# Rhizobium favelukesii Putative nicotinate-nucleotide pyrophosphorylase (nadC)

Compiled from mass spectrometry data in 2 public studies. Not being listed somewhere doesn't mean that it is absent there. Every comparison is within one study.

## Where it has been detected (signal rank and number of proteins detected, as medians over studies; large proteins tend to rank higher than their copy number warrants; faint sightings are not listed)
- cultured cells — no. 2300 of 3300 (1 study)

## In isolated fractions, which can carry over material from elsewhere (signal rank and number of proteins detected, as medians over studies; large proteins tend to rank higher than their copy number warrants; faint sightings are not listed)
- cultured cells, cytosol — no. 380 of 1800 (1 study)
- cultured cells, membranes — no. 640 of 2800 (1 study)